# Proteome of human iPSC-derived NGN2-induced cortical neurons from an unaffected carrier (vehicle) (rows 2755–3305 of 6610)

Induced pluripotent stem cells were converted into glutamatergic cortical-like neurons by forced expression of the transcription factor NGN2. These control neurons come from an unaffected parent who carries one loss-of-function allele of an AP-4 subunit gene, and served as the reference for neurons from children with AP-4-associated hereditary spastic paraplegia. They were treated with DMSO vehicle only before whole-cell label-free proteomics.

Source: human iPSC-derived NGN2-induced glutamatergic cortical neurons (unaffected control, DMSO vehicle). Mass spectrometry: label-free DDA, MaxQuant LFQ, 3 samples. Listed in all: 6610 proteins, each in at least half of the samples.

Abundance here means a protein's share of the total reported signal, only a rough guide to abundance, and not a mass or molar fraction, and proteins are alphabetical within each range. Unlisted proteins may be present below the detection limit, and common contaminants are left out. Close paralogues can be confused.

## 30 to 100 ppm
AARS2 (Alanine--tRNA ligase, mitochondrial)
ABAT (4-aminobutyrate aminotransferase, mitochondrial)
ABCF3 (ATP-binding cassette sub-family F member 3)
ABHD16A (Phosphatidylserine lipase ABHD16A)
ADGRL3 (Adhesion G protein-coupled receptor L3)
ADO (2-aminoethanethiol dioxygenase)
AGAP3 (Arf-GAP with GTPase, ANK repeat and PH domain-containing protein 3)
AGPAT4 (1-acyl-sn-glycerol-3-phosphate acyltransferase delta)
ALDH6A1 (Methylmalonate-semialdehyde/malonate-semialdehyde dehydrogenase [acylating], mitochondrial)
ANXA3 (Annexin A3)
APOE (Apolipoprotein E)
APOOL (MICOS complex subunit MIC27)
ARFGAP1 (ADP-ribosylation factor GTPase-activating protein 1)
ARFGAP2 (ADP-ribosylation factor GTPase-activating protein 2)
ARMH3 (Armadillo-like helical domain-containing protein 3)
ARPC1B (Actin-related protein 2/3 complex subunit 1B)
ARPIN (Arpin)
ARVCF (Splicing regulator ARVCF)
ATE1 (Arginyl-tRNA--protein transferase 1)
ATP6AP2 (Renin receptor)
ATPAF2 (ATP synthase mitochondrial F1 complex assembly factor 2)
BABAM1 (BRISC and BRCA1-A complex member 1)
BACC1 (BPTF-associated chromatin complex component 1)
BAG3 (BAG family molecular chaperone regulator 3)
BCKDHA (2-oxoisovalerate dehydrogenase subunit alpha, mitochondrial)
BCR (Breakpoint cluster region protein)
BDH2 (Dehydrogenase/reductase SDR family member 6)
BGN (Biglycan)
BID (BH3-interacting domain death agonist)
BNIP1 (Vesicle transport protein SEC20)
BORCS7 (BLOC-1-related complex subunit 7)
C17orf75 (Protein Njmu-R1)
C8orf82 (UPF0598 protein C8orf82)
CACNA1E (Voltage-dependent R-type calcium channel subunit alpha-1E)
CACNB3 (Voltage-dependent L-type calcium channel subunit beta-3)
CASTOR2 (Cytosolic arginine sensor for mTORC1 subunit 2)
CBARP (Voltage-dependent calcium channel beta subunit-associated regulatory protein)
CCZ1/CCZ1B (Vacuolar fusion protein CCZ1 homolog)
CD99 (CD99 antigen)
CDC27 (Cell division cycle protein 27 homolog)
CEP41 (Centrosomal protein of 41 kDa)
CETN2 (Centrin-2)
CHCHD4 (Mitochondrial intermembrane space import and assembly protein 40)
CHMP6 (Charged multivesicular body protein 6)
CHP1 (Calcineurin B homologous protein 1)
CIAO1 (Probable cytosolic iron-sulfur protein assembly protein CIAO1)
CLPX (ATP-dependent clpX-like chaperone, mitochondrial)
COASY (Bifunctional coenzyme A synthase)
COL11A1 (Collagen alpha-1(XI) chain)
COPS9 (COP9 signalosome complex subunit 9)
CPD (Carboxypeptidase D)
CPNE7 (Copine-7)
CPOX (Oxygen-dependent coproporphyrinogen-III oxidase, mitochondrial)
CRACD (Capping protein-inhibiting regulator of actin dynamics)
CRBN (Protein cereblon)
CSNK1D (Casein kinase I isoform delta)
CSRP2 (Cysteine and glycine-rich protein 2)
CSTF1 (Cleavage stimulation factor subunit 1)
CSTF3 (Cleavage stimulation factor subunit 3)
CTSL (Procathepsin L)
CYB5A (Cytochrome b5)
CYTH2 (Cytohesin-2)
DCP1A (mRNA-decapping enzyme 1A)
DDX21 (Nucleolar RNA helicase 2)
DDX42 (ATP-dependent RNA helicase DDX42)
DGUOK (Deoxyguanosine kinase, mitochondrial)
DIP2C (Disco-interacting protein 2 homolog C)
DIPK1A (Divergent protein kinase domain 1A)
DIPK2A (Divergent protein kinase domain 2A)
DIRAS2 (GTP-binding protein Di-Ras2)
DIS3L2 (DIS3-like exonuclease 2)
DLG3 (Disks large homolog 3)
DNAJC10 (DnaJ homolog subfamily C member 10)
DNAJC13 (DnaJ homolog subfamily C member 13)
DNAJC3 (DnaJ homolog subfamily C member 3)
DNAJC9 (DnaJ homolog subfamily C member 9)
DNMT1 (DNA (cytosine-5)-methyltransferase 1)
DPAGT1 (UDP-N-acetylglucosamine--dolichyl-phosphate N-acetylglucosaminephosphotransferase)
DPM3 (Dolichol-phosphate mannosyltransferase subunit 3)
DRG1 (Developmentally-regulated GTP-binding protein 1)
DTX3 (Probable E3 ubiquitin-protein ligase DTX3)
DYNLT3 (Dynein light chain Tctex-type 3)
EBNA1BP2 (Probable rRNA-processing protein EBP2)
ECSIT (Evolutionarily conserved signaling intermediate in Toll pathway, mitochondrial)
EDC3 (Enhancer of mRNA-decapping protein 3)
EIF2B2 (Translation initiation factor eIF2B subunit beta)
EIF2B4 (Translation initiation factor eIF2B subunit delta)
EIF4EBP2 (Eukaryotic translation initiation factor 4E-binding protein 2)
EIPR1 (EARP and GARP complex-interacting protein 1)
EMC10 (ER membrane protein complex subunit 10)
ENY2 (Transcription and mRNA export factor ENY2)
ERAP1 (Endoplasmic reticulum aminopeptidase 1)
ERG28 (Ergosterol biosynthetic protein 28 homolog)
EVL (Ena/VASP-like protein)
EXOC2 (Exocyst complex component 2)
EXOC3 (Exocyst complex component 3)
EXOC6B (Exocyst complex component 6B)
EXOSC8 (Exosome complex component RRP43)
F11 (Coagulation factor XI)
FAF1 (FAS-associated factor 1)
FAM169A (Soluble lamin-associated protein of 75 kDa)
FASTKD5 (FAST kinase domain-containing protein 5, mitochondrial)
FBXO44 (F-box only protein 44)
FIG4 (Polyphosphoinositide phosphatase)
FLVCR1 (Choline/ethanolamine transporter FLVCR1)
FLYWCH2 (FLYWCH family member 2)
FMNL2 (Formin-like protein 2)
FMR1 (Fragile X messenger ribonucleoprotein 1)
FNTB (Protein farnesyltransferase subunit beta)
FRMD4A (FERM domain-containing protein 4A)
FTH1 (Ferritin heavy chain)
FUCA1 (Tissue alpha-L-fucosidase)
FUNDC2 (FUN14 domain-containing protein 2)
GADD45GIP1 (Large ribosomal subunit protein mL64)
GATAD2B (Transcriptional repressor p66-beta)
GDE1 (Glycerophosphodiester phosphodiesterase 1)
GET4 (Golgi to ER traffic protein 4 homolog)
GFM2 (Ribosome-releasing factor 2, mitochondrial)
GFRA2 (GDNF family receptor alpha-2)
GGA1 (ADP-ribosylation factor-binding protein GGA1)
GIGYF2 (GRB10-interacting GYF protein 2)
GMDS (GDP-mannose 4,6 dehydratase)
GNB4 (Guanine nucleotide-binding protein subunit beta-4)
GNPAT (Dihydroxyacetone phosphate acyltransferase)
GOPC (Golgi-associated PDZ and coiled-coil motif-containing protein)
GPAA1 (GPI-anchor transamidase component GPAA1)
GPC6 (Glypican-6)
GPSM1 (G-protein-signaling modulator 1)
GRAMD1A (Protein Aster-A)
GREM1 (Gremlin-1)
GRIA1 (Glutamate receptor 1)
GSTK1 (Glutathione S-transferase kappa 1)
GTF2F2 (General transcription factor IIF subunit 2)
HABP4 (Intracellular hyaluronan-binding protein 4)
HERC4 (Probable E3 ubiquitin-protein ligase HERC4)
HIBADH (3-hydroxyisobutyrate dehydrogenase, mitochondrial)
HID1 (Protein HID1)
HOOK3 (Protein Hook homolog 3)
IDH3G (Isocitrate dehydrogenase [NAD] subunit gamma, mitochondrial)
IFI16 (Gamma-interferon-inducible protein 16)
IFIT5 (Interferon-induced protein with tetratricopeptide repeats 5)
IFT25 (Intraflagellar transport protein 25 homolog)
INPP4A (Inositol polyphosphate-4-phosphatase type I A)
INPP5A (Inositol polyphosphate-5-phosphatase A)
IPO4 (Importin-4)
ITGA3 (Integrin alpha-3)
JAKMIP1 (Janus kinase and microtubule-interacting protein 1)
JAM2 (Junctional adhesion molecule B)
KATNAL1 (Katanin p60 ATPase-containing subunit A-like 1)
KHDRBS3 (KH domain-containing, RNA-binding, signal transduction-associated protein 3)
KIF11 (Kinesin-like protein KIF11)
KIF3A (Kinesin-like protein KIF3A)
KIFAP3 (Kinesin-associated protein 3)
KLC4 (Kinesin light chain 4)
LARS2 (Leucine--tRNA ligase, mitochondrial)
LBH (Protein LBH)
LIMCH1 (LIM and calponin homology domains-containing protein 1)
LIMD2 (LIM domain-containing protein 2)
LRPAP1 (Alpha-2-macroglobulin receptor-associated protein)
MACROD2 (ADP-ribose glycohydrolase MACROD2)
MAGT1 (Dolichyl-diphosphooligosaccharide--protein glycosyltransferase subunit MAGT1)
MARCHF5 (E3 ubiquitin-protein ligase MARCHF5)
MARK2 (Serine/threonine-protein kinase MARK2)
MAT2B (Methionine adenosyltransferase 2 subunit beta)
MAVS (Mitochondrial antiviral-signaling protein)
MCCC2 (Methylcrotonoyl-CoA carboxylase beta chain, mitochondrial)
MCM2 (DNA replication licensing factor MCM2)
MCM4 (DNA replication licensing factor MCM4)
MDK (Midkine)
MECP2 (Methyl-CpG-binding protein 2)
MFGE8 (Lactadherin)
MGME1 (Mitochondrial genome maintenance exonuclease 1)
MINPP1 (Multiple inositol polyphosphate phosphatase 1)
MOB1A (MOB kinase activator 1A)
MOB2 (MOB kinase activator 2)
MPPED2 (Metallophosphoesterase MPPED2)
MRE11 (Double-strand break repair protein MRE11)
MRPL10 (Large ribosomal subunit protein uL10m)
MRPL16 (Large ribosomal subunit protein uL16m)
MRPL28 (Large ribosomal subunit protein bL28m)
MRPL3 (Large ribosomal subunit protein uL3m)
MRPL47 (Large ribosomal subunit protein uL29m)
MRPL48 (Large ribosomal subunit protein mL48)
MRPS11 (Small ribosomal subunit protein uS11m)
MRPS16 (Small ribosomal subunit protein bS16m)
MRPS17 (Small ribosomal subunit protein uS17m)
MRPS18B (Small ribosomal subunit protein mS40)
MRPS2 (Small ribosomal subunit protein uS2m)
MRPS23 (Small ribosomal subunit protein mS23)
MRPS9 (Small ribosomal subunit protein uS9m)
MSH2 (DNA mismatch repair protein Msh2)
MSH6 (DNA mismatch repair protein Msh6)
MSMO1 (Methylsterol monooxygenase 1)
MT-ATP8 (ATP synthase F(0) complex subunit 8)
MTCL2 (Microtubule cross-linking factor 2)
MTURN (Maturin)
MUC19 (Mucin-19)
MVP (Major vault protein)
MYCBP2 (E3 ubiquitin-protein ligase MYCBP2)
MYO6 (Unconventional myosin-VI)
NAGA (Alpha-N-acetylgalactosaminidase)
NAP1L5 (Nucleosome assembly protein 1-like 5)
NAT14 (Probable N-acetyltransferase 14)
NCK2 (Cytoplasmic protein NCK2)
NDRG2 (Protein NDRG2)
NDUFB8 (NADH dehydrogenase [ubiquinone] 1 beta subcomplex subunit 8, mitochondrial)
NEMF (Ribosome quality control complex subunit NEMF)
NFU1 (NFU1 iron-sulfur cluster scaffold homolog, mitochondrial)
NHLRC2 (NHL repeat-containing protein 2)
NKIRAS2 (NF-kappa-B inhibitor-interacting Ras-like protein 2)
NLE1 (Notchless protein homolog 1)
NOC2L (Nucleolar complex protein 2 homolog)
NOL9 (Polynucleotide 5'-hydroxyl-kinase NOL9)
NOVA1 (RNA-binding protein Nova-1)
NPEPL1 (Probable aminopeptidase NPEPL1)
NRAS (GTPase NRas)
NT5C (5'(3')-deoxyribonucleotidase, cytosolic type)
NUBP1 (Cytosolic Fe-S cluster assembly factor NUBP1)
NUDT4 (Diphosphoinositol polyphosphate phosphohydrolase 2)
NUP155 (Nuclear pore complex protein Nup155)
NUP205 (Nuclear pore complex protein Nup205)
ORC2 (Origin recognition complex subunit 2)
OXA1L (Mitochondrial inner membrane protein OXA1L)
PCDH1 (Protocadherin-1)
PDCD6 (Programmed cell death protein 6)
PDLIM5 (PDZ and LIM domain protein 5)
PELO (Protein pelota homolog)
PIK3CB (Phosphatidylinositol 4,5-bisphosphate 3-kinase catalytic subunit beta isoform)
PITPNC1 (Cytoplasmic phosphatidylinositol transfer protein 1)
PLCXD3 (PI-PLC X domain-containing protein 3)
PLPPR1 (Phospholipid phosphatase-related protein type 1)
PLS3 (Plastin-3)
PLXNA3 (Plexin-A3)
POLR2C (DNA-directed RNA polymerase II subunit RPB3)
PPIP5K2 (Inositol hexakisphosphate and diphosphoinositol-pentakisphosphate kinase 2)
PPP1R9B (Neurabin-2)
PPP2R5B (Serine/threonine-protein phosphatase 2A 56 kDa regulatory subunit beta isoform)
PPP2R5C (Serine/threonine-protein phosphatase 2A 56 kDa regulatory subunit gamma isoform)
PPP4C (Serine/threonine-protein phosphatase 4 catalytic subunit)
PPP4R3A (Serine/threonine-protein phosphatase 4 regulatory subunit 3A)
PRKAA1 (5'-AMP-activated protein kinase catalytic subunit alpha-1)
PRKAB1 (5'-AMP-activated protein kinase subunit beta-1)
PRODH (Proline dehydrogenase 1, mitochondrial)
PRPF3 (U4/U6 small nuclear ribonucleoprotein Prp3)
PRPF38A (Pre-mRNA-splicing factor 38A)
PRPF4 (U4/U6 small nuclear ribonucleoprotein Prp4)
PRRC2C (Protein PRRC2C)
PRUNE1 (Exopolyphosphatase PRUNE1)
PTRH2 (Peptidyl-tRNA hydrolase 2, mitochondrial)
PTS (6-pyruvoyl tetrahydrobiopterin synthase)
QKI (KH domain-containing RNA-binding protein QKI)
QPRT (Nicotinate-nucleotide pyrophosphorylase [carboxylating])
RAB12 (Ras-related protein Rab-12)
RAB24 (Ras-related protein Rab-24)
RAB3GAP2 (Rab3 GTPase-activating protein non-catalytic subunit)
RAB4B (Ras-related protein Rab-4B)
RABIF (Guanine nucleotide exchange factor MSS4)
RAD50 (DNA repair protein RAD50)
RAI14 (Ankycorbin)
RALGAPA1 (Ral GTPase-activating protein subunit alpha-1)
RANBP3 (Ran-binding protein 3)
RASAL2 (Ras GTPase-activating protein nGAP)
RBM10 (RNA-binding protein 10)
RC3H2 (Roquin-2)
RCC1 (Regulator of chromosome condensation)
RECQL (ATP-dependent DNA helicase Q1)
RGS7 (Regulator of G-protein signaling 7)
RHOT1 (Mitochondrial Rho GTPase 1)
RINT1 (RAD50-interacting protein 1)
RMND1 (Required for meiotic nuclear division protein 1 homolog)
RNF126 (E3 ubiquitin-protein ligase RNF126)
RPAP3 (RNA polymerase II-associated protein 3)
RPF2 (Ribosome production factor 2 homolog)
RPRD1B (Regulation of nuclear pre-mRNA domain-containing protein 1B)
RRBP1 (Ribosome-binding protein 1)
RSU1 (Ras suppressor protein 1)
SALL2 (Sal-like protein 2)
SBF1 (Myotubularin-related protein 5)
SCAI (Protein SCAI)
SCFD2 (Sec1 family domain-containing protein 2)
SCG5 (Neuroendocrine protein 7B2)
SCN3B (Sodium channel regulatory subunit beta-3)
SCYL2 (SCY1-like protein 2)
SDC2 (Syndecan-2)
SDF4 (45 kDa calcium-binding protein)
SDHC (Succinate dehydrogenase cytochrome b560 subunit, mitochondrial)
SDK2 (Protein sidekick-2)
SEC24A (Protein transport protein Sec24A)
SELENOH (Selenoprotein H)
SERPINE1 (Plasminogen activator inhibitor 1)
SETD3 (Actin-histidine N-methyltransferase)
SFRP1 (Secreted frizzled-related protein 1)
SIAE (Sialate O-acetylesterase)
SIGMAR1 (Sigma non-opioid intracellular receptor 1)
SIPA1L2 (Signal-induced proliferation-associated 1-like protein 2)
SIRPA (Tyrosine-protein phosphatase non-receptor type substrate 1)
SLC39A10 (Zinc transporter ZIP10)
SLC39A6 (Zinc transporter ZIP6)
SLC41A3 (Solute carrier family 41 member 3)
SLC44A2 (Choline transporter-like protein 2)
SLC7A1 (High affinity cationic amino acid transporter 1)
SMAD1 (Mothers against decapentaplegic homolog 1)
SMARCE1 (SWI/SNF-related matrix-associated actin-dependent regulator of chromatin subfamily E member 1)
SMCHD1 (Structural maintenance of chromosomes flexible hinge domain-containing protein 1)
SNX17 (Sorting nexin-17)
SNX27 (Sorting nexin-27)
SORT1 (Sortilin)
SPAG7 (Sperm-associated antigen 7)
SPAG9 (C-Jun-amino-terminal kinase-interacting protein 4)
SPC24 (Kinetochore protein Spc24)
SPTLC1 (Serine palmitoyltransferase 1)
SRCIN1 (SRC kinase signaling inhibitor 1)
SRPK2 (SRSF protein kinase 2)
ST7 (Suppressor of tumorigenicity 7 protein)
SUCLG2 (Succinate--CoA ligase [GDP-forming] subunit beta, mitochondrial)
SUMO1 (Small ubiquitin-related modifier 1)
SUN2 (SUN domain-containing protein 2)
SUPV3L1 (ATP-dependent RNA helicase SUPV3L1, mitochondrial)
SYNE2 (Nesprin-2)
SYNGR3 (Synaptogyrin-3)
SYPL1 (Synaptophysin-like protein 1)
TBC1D13 (TBC1 domain family member 13)
TBCE (Tubulin-specific chaperone E)
TBL3 (Transducin beta-like protein 3)
TCERG1 (Transcription elongation regulator 1)
TCP11L1 (T-complex protein 11-like protein 1)
TFCP2 (Alpha-globin transcription factor CP2)
THAP12 (52 kDa repressor of the inhibitor of the protein kinase)
THNSL1 (Threonine synthase-like 1)
THOC2 (THO complex subunit 2)
THSD7A (Thrombospondin type-1 domain-containing protein 7A)
TIMM23/TIMM23B (Mitochondrial import inner membrane translocase subunit Tim23)
TIMM8B (Mitochondrial import inner membrane translocase subunit Tim8 B)
TKFC (Triokinase/FMN cyclase)
TMCO1 (Calcium load-activated calcium channel)
TMEM165 (Putative divalent cation/proton antiporter TMEM165)
TMEM201 (Transmembrane protein 201)
TMEM245 (Transmembrane protein 245)
TMEM9B (Transmembrane protein 9B)
TMOD1 (Tropomodulin-1)
TMOD3 (Tropomodulin-3)
TMX3 (Protein disulfide-isomerase TMX3)
TOMM7 (Mitochondrial import receptor subunit TOM7 homolog)
TOP2A (DNA topoisomerase 2-alpha)
TOR1AIP1 (Torsin-1A-interacting protein 1)
TRAPPC5 (Trafficking protein particle complex subunit 5)
TRAPPC6B (Trafficking protein particle complex subunit 6B)
TRIM36 (E3 ubiquitin-protein ligase TRIM36)
TRIR (Telomerase RNA component interacting RNase)
TSPAN13 (Tetraspanin-13)
TSTD1 (Thiosulfate:glutathione sulfurtransferase)
TTC19 (Tetratricopeptide repeat protein 19, mitochondrial)
TTC5 (Tetratricopeptide repeat protein 5)
TUBG1/TUBG2 (Tubulin gamma-1 chain)
TXNDC9 (Thioredoxin domain-containing protein 9)
UBASH3B (Ubiquitin-associated and SH3 domain-containing protein B)
UBL5 (Ubiquitin-like protein 5)
UBQLN4 (Ubiquilin-4)
UMPS (Uridine 5'-monophosphate synthase)
USP10 (Ubiquitin carboxyl-terminal hydrolase 10)
VASP (Vasodilator-stimulated phosphoprotein)
VIPAS39 (Spermatogenesis-defective protein 39 homolog)
VPS33A (Vacuolar protein sorting-associated protein 33A)
VPS45 (Vacuolar protein sorting-associated protein 45)
VWA5A (von Willebrand factor A domain-containing protein 5A)
WBP11 (WW domain-binding protein 11)
WDFY1 (WD repeat and FYVE domain-containing protein 1)
WDR48 (WD repeat-containing protein 48)
WDR5 (WD repeat-containing protein 5)
XRN2 (5'-3' exoribonuclease 2)
ZFR (Zinc finger RNA-binding protein)
ZFYVE9 (Zinc finger FYVE domain-containing protein 9)

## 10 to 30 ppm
ABRAXAS2 (BRISC complex subunit Abraxas 2)
ALDH16A1 (Aldehyde dehydrogenase family 16 member A1)
ALDH1A1 (Aldehyde dehydrogenase 1A1)
ANKMY2 (Ankyrin repeat and MYND domain-containing protein 2)
ANKRD13A (Ankyrin repeat domain-containing protein 13A)
ANO10 (Anoctamin-10)
ANXA11 (Annexin A11)
ARFGEF3 (Brefeldin A-inhibited guanine nucleotide-exchange protein 3)
ARIH1 (E3 ubiquitin-protein ligase ARIH1)
ARL2 (ADP-ribosylation factor-like protein 2)
ARRB2 (Beta-arrestin-2)
ATRNL1 (Attractin-like protein 1)
AUH (Methylglutaconyl-CoA hydratase, mitochondrial)
BAG5 (BAG family molecular chaperone regulator 5)
BCL2L1 (Bcl-2-like protein 1)
BMERB1 (bMERB domain-containing protein 1)
C11orf54 (Ester hydrolase C11orf54)
C2CD4C (C2 calcium-dependent domain-containing protein 4C)
CAMK1D (Calcium/calmodulin-dependent protein kinase type 1D)
CARS2 (Probable cysteine--tRNA ligase, mitochondrial)
CDK9 (Cyclin-dependent kinase 9)
CERT1 (Ceramide transfer protein)
CHMP2B (Charged multivesicular body protein 2b)
CHMP4A (Charged multivesicular body protein 4a)
CLCN3 (H(+)/Cl(-) exchange transporter 3)
CNOT11 (CCR4-NOT transcription complex subunit 11)
COG1 (Conserved oligomeric Golgi complex subunit 1)
COL12A1 (Collagen alpha-1(XII) chain)
CRELD2 (Protein disulfide isomerase CRELD2)
CRTC1 (CREB-regulated transcription coactivator 1)
CYBC1 (Cytochrome b-245 chaperone 1)
DDI2 (Protein DDI1 homolog 2)
DHX57 (Putative ATP-dependent RNA helicase DHX57)
DIRAS1 (GTP-binding protein Di-Ras1)
DNAJA3 (DnaJ homolog subfamily A member 3, mitochondrial)
DNAJB2 (DnaJ homolog subfamily B member 2)
DOCK10 (Dedicator of cytokinesis protein 10)
DTYMK (Thymidylate kinase)
EEFSEC (Selenocysteine-specific elongation factor)
EHMT2 (Histone-lysine N-methyltransferase EHMT2)
ELAPOR2 (Endosome/lysosome-associated apoptosis and autophagy regulator family member 2)
ELMO2 (Engulfment and cell motility protein 2)
ELOVL4 (Very long chain fatty acid elongase 4)
EPHA5 (Ephrin type-A receptor 5)
ERLEC1 (Endoplasmic reticulum lectin 1)
FAM219A (Protein FAM219A)
FAM241B (Protein FAM241B)
FAR2 (Fatty acyl-CoA reductase 2)
FAT3 (Protocadherin Fat 3)
FHIT (Bis(5'-adenosyl)-triphosphatase)
FTL (Ferritin light chain)
GLYR1 (Cytokine-like nuclear factor N-PAC)
GOLGA3 (Golgin subfamily A member 3)
GPKOW (G-patch domain and KOW motifs-containing protein)
GTF3C2 (General transcription factor 3C polypeptide 2)
GTF3C4 (General transcription factor 3C polypeptide 4)
HTRA2 (Serine protease HTRA2, mitochondrial)
IER3IP1 (Immediate early response 3-interacting protein 1)
IK (Protein Red)
ILKAP (Integrin-linked kinase-associated serine/threonine phosphatase 2C)
IQGAP1 (Ras GTPase-activating-like protein IQGAP1)
ISCA1 (Iron-sulfur cluster assembly 1 homolog, mitochondrial)
ISOC1 (Isochorismatase domain-containing protein 1)
KCTD16 (BTB/POZ domain-containing protein KCTD16)
KIFBP (KIF-binding protein)
LIMK2 (LIM domain kinase 2)
LIMS1 (LIM and senescent cell antigen-like-containing domain protein 1)
LINGO1 (Leucine-rich repeat and immunoglobulin-like domain-containing nogo receptor-interacting protein 1)
LMAN2L (VIP36-like protein)
LUC7L (Putative RNA-binding protein Luc7-like 1)
MANEAL (Glycoprotein endo-alpha-1,2-mannosidase-like protein)
MAPK8IP3 (C-Jun-amino-terminal kinase-interacting protein 3)
MARK1 (Serine/threonine-protein kinase MARK1)
MCCC1 (Methylcrotonoyl-CoA carboxylase subunit alpha, mitochondrial)
MDGA1 (MAM domain-containing glycosylphosphatidylinositol anchor protein 1)
MED1 (Mediator of RNA polymerase II transcription subunit 1)
MFN2 (Mitofusin-2)
MIPEP (Mitochondrial intermediate peptidase)
MOCS2 (Molybdopterin synthase catalytic subunit)
MPP3 (MAGUK p55 subfamily member 3)
MPRIP (Myosin phosphatase Rho-interacting protein)
MRPL23 (Large ribosomal subunit protein uL23m)
MRPL30 (Large ribosomal subunit protein uL30m)
MRPL57 (Large ribosomal subunit protein mL63)
MRPL9 (Large ribosomal subunit protein bL9m)
MRPS30 (Large ribosomal subunit protein mL65)
MTA1 (Metastasis-associated protein MTA1)
MTHFD2 (Bifunctional methylenetetrahydrofolate dehydrogenase/cyclohydrolase, mitochondrial)
MTX1 (Metaxin-1)
MYBBP1A (Myb-binding protein 1A)
NHEJ1 (Non-homologous end-joining factor 1)
NIBAN2 (Protein Niban 2)
NME3 (Nucleoside diphosphate kinase 3)
NPTX1 (Neuronal pentraxin-1)
NRG1 (Pro-neuregulin-1, membrane-bound isoform)
NUP133 (Nuclear pore complex protein Nup133)
OLFM1 (Noelin)
ONECUT3 (One cut domain family member 3)
OS9 (Protein OS-9)
OSBPL1A (Oxysterol-binding protein-related protein 1)
OSBPL9 (Oxysterol-binding protein-related protein 9)
PC (Pyruvate carboxylase, mitochondrial)
PCM1 (Pericentriolar material 1 protein)
PDCL3 (Phosducin-like protein 3)
PDP1 ([Pyruvate dehydrogenase [acetyl-transferring]]-phosphatase 1, mitochondrial)
PEX19 (Peroxisomal biogenesis factor 19)
PHOX2B/PHOX2A (Paired mesoderm homeobox protein 2B)
PIP4K2A (Phosphatidylinositol 5-phosphate 4-kinase type-2 alpha)
PLOD1 (Procollagen-lysine,2-oxoglutarate 5-dioxygenase 1)
POFUT1 (GDP-fucose protein O-fucosyltransferase 1)
POLR1C (DNA-directed RNA polymerases I and III subunit RPAC1)
POLR2B (DNA-directed RNA polymerase II subunit RPB2)
PPIL4 (Peptidyl-prolyl cis-trans isomerase-like 4)
PPOX (Protoporphyrinogen oxidase)
PPP1R14C (Protein phosphatase 1 regulatory subunit 14C)
PPP1R8 (Nuclear inhibitor of protein phosphatase 1)
PPP2R2D (Serine/threonine-protein phosphatase 2A 55 kDa regulatory subunit B delta isoform)
PPP3CC (Serine/threonine-protein phosphatase 2B catalytic subunit gamma isoform)
PRKAA2 (5'-AMP-activated protein kinase catalytic subunit alpha-2)
PRPSAP1 (Phosphoribosyl pyrophosphate synthase-associated protein 1)
PSME3IP1 (PSME3-interacting protein)
PSPH (Phosphoserine phosphatase)
PTPRG (Receptor-type tyrosine-protein phosphatase gamma)
PURA (Transcriptional activator protein Pur-alpha)
QSOX2 (Sulfhydryl oxidase 2)
RABAC1 (Prenylated Rab acceptor protein 1)
RASA1 (Ras GTPase-activating protein 1)
RBM27 (RNA-binding protein 27)
RBMS1 (RNA-binding motif, single-stranded-interacting protein 1)
RELCH (RAB11-binding protein RELCH)
RET (Proto-oncogene tyrosine-protein kinase receptor Ret)
RMDN3 (Regulator of microtubule dynamics protein 3)
RNF214 (RING finger protein 214)
ROCK1 (Rho-associated protein kinase 1)
RPRD2 (Regulation of nuclear pre-mRNA domain-containing protein 2)
RRAGA (Ras-related GTP-binding protein A)
RRP1B (Ribosomal RNA processing protein 1 homolog B)
SCN3A (Sodium channel protein type 3 subunit alpha)
SH3GL3 (Endophilin-A3)
SLC1A5 (Neutral amino acid transporter B(0))
SLC4A2 (Anion exchange protein 2)
SMARCB1 (SWI/SNF-related matrix-associated actin-dependent regulator of chromatin subfamily B member 1)
SNAPIN (SNARE-associated protein Snapin)
SNCB (Beta-synuclein)
SNF8 (Vacuolar-sorting protein SNF8)
SNX9 (Sorting nexin-9)
SPAST (Spastin)
SRCAP (Helicase SRCAP)
SUMF2 (Inactive C-alpha-formylglycine-generating enzyme 2)
SYNRG (Synergin gamma)
TAOK1 (Serine/threonine-protein kinase TAO1)
TGOLN2 (Trans-Golgi network integral membrane protein 2)
THOC3 (THO complex subunit 3)
TJP1 (Tight junction protein 1)
TLCD3B (Ceramide synthase)
TLE1 (Transducin-like enhancer protein 1)
TMED1 (Transmembrane emp24 domain-containing protein 1)
TMED3 (Transmembrane emp24 domain-containing protein 3)
TMED8 (Protein TMED8)
TMEM222 (Transmembrane protein 222)
TMEM230 (Transmembrane protein 230)
TPP1 (Tripeptidyl-peptidase 1)
TRIP11 (Thyroid receptor-interacting protein 11)
TRUB1 (Pseudouridylate synthase TRUB1)
TXNDC15 (Thioredoxin domain-containing protein 15)
UBAC1 (Ubiquitin-associated domain-containing protein 1)
UBE2R2 (Ubiquitin-conjugating enzyme E2 R2)
USP15 (Ubiquitin carboxyl-terminal hydrolase 15)
USP24 (Ubiquitin carboxyl-terminal hydrolase 24)
USP39 (Ubiquitin carboxyl-terminal hydrolase 39)
USP47 (Ubiquitin carboxyl-terminal hydrolase 47)
VAV2 (Guanine nucleotide exchange factor VAV2)
VPS35L (VPS35 endosomal protein-sorting factor-like)
VSNL1 (Visinin-like protein 1)
WASHC2A (WASH complex subunit 2A)
WASL (Actin nucleation-promoting factor WASL)
WDR13 (WD repeat-containing protein 13)
YBX3 (Y-box-binding protein 3)
YME1L1 (ATP-dependent zinc metalloprotease YME1L1)